Title: Chlorocebus sabaeus EHBP1L1, EH domain binding protein 1 like 1

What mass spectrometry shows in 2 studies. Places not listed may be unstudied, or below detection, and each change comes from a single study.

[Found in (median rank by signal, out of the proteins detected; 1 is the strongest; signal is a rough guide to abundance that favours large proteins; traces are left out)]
Vero E6 cells (Chlorocebus sabaeus with Severe acute respiratory syndrome coronavirus 2)	no. 3200 of 6100 (1 study)
Vero E6 cells	no. 3300 of 6100 (1 study)
COS-7 cells	no. 5400 of 7900 (1 study)